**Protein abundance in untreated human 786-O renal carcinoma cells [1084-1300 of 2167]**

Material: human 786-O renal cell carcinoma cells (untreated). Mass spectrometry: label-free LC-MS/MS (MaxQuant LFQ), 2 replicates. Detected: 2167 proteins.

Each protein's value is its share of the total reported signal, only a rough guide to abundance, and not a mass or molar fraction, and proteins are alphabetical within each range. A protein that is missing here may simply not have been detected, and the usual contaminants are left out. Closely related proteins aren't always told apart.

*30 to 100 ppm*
Symbol,Protein
ABCF1,ATP-binding cassette sub-family F member 1
ACBD3,Golgi resident protein GCP60
ACP1,Low molecular weight phosphotyrosine protein phosphatase
ACSL4,Long-chain-fatty-acid--CoA ligase 4
ADAR,Double-stranded RNA-specific adenosine deaminase
ADSS2/ADSS1,Adenylosuccinate synthetase isozyme 2
AFM,Afamin
AIMP2,Aminoacyl tRNA synthase complex-interacting multifunctional protein 2
ALDH9A1,4-trimethylaminobutyraldehyde dehydrogenase
AP2A1,AP-2 complex subunit alpha-1
API5,Apoptosis inhibitor 5
ARL6IP5,PRA1 family protein 3
ARL8B,ADP-ribosylation factor-like protein 8B
ARPC5L,Actin-related protein 2/3 complex subunit 5-like protein
ATP1B1,Sodium/potassium-transporting ATPase subunit beta-1
ATP5ME,"ATP synthase F(0) complex subunit e, mitochondrial"
ATP5MF,"ATP synthase F(0) complex subunit f, mitochondrial"
ATP6V1C1,V-type proton ATPase subunit C 1
BCAT1,"Branched-chain-amino-acid aminotransferase, cytosolic"
BLVRA,Biliverdin reductase A
BOP1,Ribosome biogenesis protein BOP1
CAPN1,Calpain-1 catalytic subunit
CARM1,Histone-arginine methyltransferase CARM1
CASK,Peripheral plasma membrane protein CASK
CAST,Calpastatin
CBX5,Chromobox protein homolog 5
CCDC47,PAT complex subunit CCDC47
CD2AP,CD2-associated protein
CDH2,Cadherin-2
CDK6/CDK15/CDK14/…,Cyclin-dependent kinase 6
CHCHD2/CHCHD2P9,Coiled-coil-helix-coiled-coil-helix domain-containing protein 2
CIAPIN1,Anamorsin
CNP,"2',3'-cyclic-nucleotide 3'-phosphodiesterase"
COPS2,COP9 signalosome complex subunit 2
COPS3,COP9 signalosome complex subunit 3
COX5B,"Cytochrome c oxidase subunit 5B, mitochondrial"
COX6B1,Cytochrome c oxidase subunit 6B1
CPSF6,Cleavage and polyadenylation specificity factor subunit 6
CSNK2B,Casein kinase II subunit beta
CSRP2,Cysteine and glycine-rich protein 2
CSTB,Cystatin-B
CUL2,Cullin-2
CUTA,Protein CutA
CYCS,Cytochrome c
CYFIP1,Cytoplasmic FMR1-interacting protein 1
CZIB,CXXC motif containing zinc binding protein
DDX19A/DDX19B/DDX25,ATP-dependent RNA helicase DDX19A
DDX46,Probable ATP-dependent RNA helicase DDX46
DECR1,"2,4-dienoyl-CoA reductase [(3E)-enoyl-CoA-producing], mitochondrial"
DEK,Protein DEK
DLST,"Dihydrolipoyllysine-residue succinyltransferase component of 2-oxoglutarate dehydrogenase complex, mitochondrial"
DNAJA2,DnaJ homolog subfamily A member 2
DNAJB11,DnaJ homolog subfamily B member 11
DNAJC7,DnaJ homolog subfamily C member 7
DNAJC9,DnaJ homolog subfamily C member 9
DNM1L,Dynamin-1-like protein
DPP3,Dipeptidyl peptidase 3
DSG2,Desmoglein-2
DUSP3,Dual specificity protein phosphatase 3
EEA1,Early endosome antigen 1
ERGIC1,Endoplasmic reticulum-Golgi intermediate compartment protein 1
ERLIN1,Erlin-1
FAF2,FAS-associated factor 2
FAM3C,Protein FAM3C
FAM98A,Protein FAM98A
FERMT2,Fermitin family homolog 2
GALE,UDP-glucose 4-epimerase
GAR1,H/ACA ribonucleoprotein complex subunit 1
GBE1,"1,4-alpha-glucan-branching enzyme"
GFM1,"Elongation factor G, mitochondrial"
GNL3,Guanine nucleotide-binding protein-like 3
GNPDA1,Glucosamine-6-phosphate deaminase 1
GORASP2,Golgi reassembly-stacking protein 2
GRHPR,Glyoxylate reductase/hydroxypyruvate reductase
GSR,"Glutathione reductase, mitochondrial"
GTPBP4,GTP-binding protein 4
HACD3,Very-long-chain (3R)-3-hydroxyacyl-CoA dehydratase 3
HP1BP3,Heterochromatin protein 1-binding protein 3
HSDL2,Hydroxysteroid dehydrogenase-like protein 2
HUWE1,E3 ubiquitin-protein ligase HUWE1
IDE,Insulin-degrading enzyme
IMPA1,Inositol monophosphatase 1
IMPDH1,Inosine-5'-monophosphate dehydrogenase 1
INF2,Inverted formin-2
IPO9,Importin-9
KPNA6/KPNA5,Importin subunit alpha-7
LAMP2,Lysosome-associated membrane glycoprotein 2
LAMTOR5,Ragulator complex protein LAMTOR5
LETM1,Mitochondrial proton/calcium exchanger protein
LGALS3BP,Galectin-3-binding protein
LRRC47,Leucine-rich repeat-containing protein 47
LSM8,U6 snRNA-associated Sm-like protein LSm8
LSS,Lanosterol synthase
MAP2K2,Dual specificity mitogen-activated protein kinase kinase 2
MCAM,Cell surface glycoprotein MUC18
MCMBP,Mini-chromosome maintenance complex-binding protein
MOB1A,MOB kinase activator 1A
MPST,3-mercaptopyruvate sulfurtransferase
MTA2/MTA3,Metastasis-associated protein MTA2
MTAP,S-methyl-5'-thioadenosine phosphorylase
MTHFD2,"Bifunctional methylenetetrahydrofolate dehydrogenase/cyclohydrolase, mitochondrial"
MXRA7,Matrix-remodeling-associated protein 7
NAA10/NAA11,N-alpha-acetyltransferase 10
NCAPD2,Condensin complex subunit 1
NCBP1,Nuclear cap-binding protein subunit 1
NCKAP1/NCKAP1L,Nck-associated protein 1
NHP2,H/ACA ribonucleoprotein complex subunit 2
NMT1,Glycylpeptide N-tetradecanoyltransferase 1
NOMO2/NOMO3,BOS complex subunit NOMO2
NOP10,H/ACA ribonucleoprotein complex subunit 3
NOP2,28S rRNA (cytosine(4447)-C(5))-methyltransferase
NPC1,NPC intracellular cholesterol transporter 1
NPTN,Neuroplastin
NRDC,Nardilysin
NSDHL,"Sterol-4-alpha-carboxylate 3-dehydrogenase, decarboxylating"
NUDCD1,NudC domain-containing protein 1
OXCT1/OXCT2,"Succinyl-CoA:3-ketoacid coenzyme A transferase 1, mitochondrial"
PABPN1/BCL2L2/PABPN1L,Polyadenylate-binding protein 2
PAFAH1B1,Platelet-activating factor acetylhydrolase IB subunit beta
PAIP1,Polyadenylate-binding protein-interacting protein 1
PAWR,PRKC apoptosis WT1 regulator protein
PFDN4,Prefoldin subunit 4
PFDN5,Prefoldin subunit 5
PFKL,"ATP-dependent 6-phosphofructokinase, liver type"
PLXNB2,Plexin-B2
PMM2/PMM1,Phosphomannomutase 2
PMPCA,Mitochondrial-processing peptidase subunit alpha
PMPCB,Mitochondrial-processing peptidase subunit beta
PPAT,Amidophosphoribosyltransferase
PPID,Peptidyl-prolyl cis-trans isomerase D
PPP1CB,Serine/threonine-protein phosphatase PP1-beta catalytic subunit
PPP1R12A/PPP1R12B,Protein phosphatase 1 regulatory subunit 12A
PPP1R13L,RelA-associated inhibitor
PPP1R14B,Protein phosphatase 1 regulatory subunit 14B
PPP2R2A/PPP2R2C,Serine/threonine-protein phosphatase 2A 55 kDa regulatory subunit B alpha isoform
PPP3CA/PPP3CB/PPP3CC,Protein phosphatase 3 catalytic subunit alpha
PPP6C,Serine/threonine-protein phosphatase 6 catalytic subunit
PRKAR2A/PRKAR2B,cAMP-dependent protein kinase type II-alpha regulatory subunit
PRMT5,Protein arginine N-methyltransferase 5
PRPF4,U4/U6 small nuclear ribonucleoprotein Prp4
PRPF6,Pre-mRNA-processing factor 6
PRRC2C,Protein PRRC2C
PSMD5,26S proteasome non-ATPase regulatory subunit 5
PSMD9,26S proteasome non-ATPase regulatory subunit 9
PSMG1,Proteasome assembly chaperone 1
PSPC1,Paraspeckle component 1
QKI,KH domain-containing RNA-binding protein QKI
RAB10,Ras-related protein Rab-10
RAB21,Ras-related protein Rab-21
RAB8A/RAB15,Ras-related protein Rab-8A
RANBP2/RGPD1/RGPD2,E3 SUMO-protein ligase RanBP2
RAVER1,Ribonucleoprotein PTB-binding 1
RBM12,RNA-binding protein 12
RBM4/RBM4B,RNA-binding protein 4
RER1,Protein RER1
RIC8A/RIC8B,Chaperone Ric-8A
RRAS2,Ras-related protein R-Ras2
RRM1,Ribonucleoside-diphosphate reductase large subunit
RRP12,RRP12-like protein
RSU1,Ras suppressor protein 1
RTRAF,"RNA transcription, translation and transport factor protein"
S100A2,Protein S100-A2
SAE1,SUMO-activating enzyme subunit 1
SCAMP3,Secretory carrier-associated membrane protein 3
SEC23IP,SEC23-interacting protein
SEC24D,Protein transport protein Sec24D
SERPINE1,Plasminogen activator inhibitor 1
SGTA,Small glutamine-rich tetratricopeptide repeat-containing protein alpha
SLC16A1,Monocarboxylate transporter 1
SLC1A5,Neutral amino acid transporter B(0)
SMAP,Small acidic protein
SMARCA5/SMARCA1,SWI/SNF-related matrix-associated actin-dependent regulator of chromatin subfamily A member 5
SMU1,WD40 repeat-containing protein SMU1
SNRPA1,U2 small nuclear ribonucleoprotein A'
SNRPE,Small nuclear ribonucleoprotein E
SNRPG/SNRPGP15,Small nuclear ribonucleoprotein G
SNX2,Sorting nexin-2
SORD,Sorbitol dehydrogenase
SPATS2L,SPATS2-like protein
SRP72,Signal recognition particle subunit SRP72
STAT3,Signal transducer and activator of transcription 3
STAU1,Double-stranded RNA-binding protein Staufen homolog 1
SUCLG2,"Succinate--CoA ligase [GDP-forming] subunit beta, mitochondrial"
TBCD,Tubulin-specific chaperone D
TFAM,"Transcription factor A, mitochondrial"
TIAL1,Nucleolysin TIAR
TICAM2/TMED7,TIR domain-containing adapter molecule 2
TIMM44,Mitochondrial import inner membrane translocase subunit TIM44
TJP1,Tight junction protein 1
TJP2,Tight junction protein 2
TK1,"Thymidine kinase, cytosolic"
TM9SF3,Transmembrane 9 superfamily member 3
TMA7,Translation machinery-associated protein 7
TMEM165,Putative divalent cation/proton antiporter TMEM165
TOMM40,Mitochondrial import receptor subunit TOM40 homolog
TOP2A,DNA topoisomerase 2-alpha
TPP2,Tripeptidyl-peptidase 2
TRAPPC3,Trafficking protein particle complex subunit 3
TRIM25,E3 ubiquitin/ISG15 ligase TRIM25
TUBB4A,Tubulin beta-4A chain
TWF1,Twinfilin-1
TXNDC17,Thioredoxin domain-containing protein 17
UBE2K,Ubiquitin-conjugating enzyme E2 K
UCHL3,Ubiquitin carboxyl-terminal hydrolase isozyme L3
UCHL5,Ubiquitin carboxyl-terminal hydrolase isozyme L5
UFD1,Ubiquitin recognition factor in ER-associated degradation protein 1
UGP2,UTP--glucose-1-phosphate uridylyltransferase
UGT1A6/UGT1A8/UGT1A10/…,UDP-glucuronosyltransferase 1A6
VTA1,Vacuolar protein sorting-associated protein VTA1 homolog
WDFY1,WD repeat and FYVE domain-containing protein 1
WDR12,Ribosome biogenesis protein WDR12
WDR5/WDR5B,WD repeat-containing protein 5
XRN2,5'-3' exoribonuclease 2
YBX3,Y-box-binding protein 3
ZC3H15,Zinc finger CCCH domain-containing protein 15
ZMPSTE24,CAAX prenyl protease 1 homolog
ZRANB2,Zinc finger Ran-binding domain-containing protein 2